Z-ISO – 15-cis-zeta-carotene isomerase, chloroplastic, Arabidopsis thaliana

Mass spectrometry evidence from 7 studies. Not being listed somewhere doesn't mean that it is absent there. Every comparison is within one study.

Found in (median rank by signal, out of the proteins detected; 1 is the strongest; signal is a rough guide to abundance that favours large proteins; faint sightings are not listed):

- whole plant  #6800 of 10000 (1 study)

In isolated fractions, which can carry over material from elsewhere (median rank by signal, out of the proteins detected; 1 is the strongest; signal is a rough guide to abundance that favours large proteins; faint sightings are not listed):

- shoot, thylakoids  #340 of 2600 (1 study)
- leaf, thylakoid membranes  #530 of 2000 (1 study)

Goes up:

- 8-day-old dark-grown seedlings of Arabidopsis thaliana; lon1-1 mutant vs wild type Col-0: 1.6x (n=3)

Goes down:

- leaves of 28-day-old Arabidopsis thaliana plants; pNHP1 line vs wild type: 1.6x (n=3)
- rosettes of Arabidopsis thaliana Col-0 plants grown in 12 h light/12 h dark; lhy cca1 mutant vs wild type, both at 15 min twilight: 1.9x (n=4)
- Arabidopsis thaliana Col-0 plants; nitrogen starvation vs control with nitrogen: quantified only in control (n=4)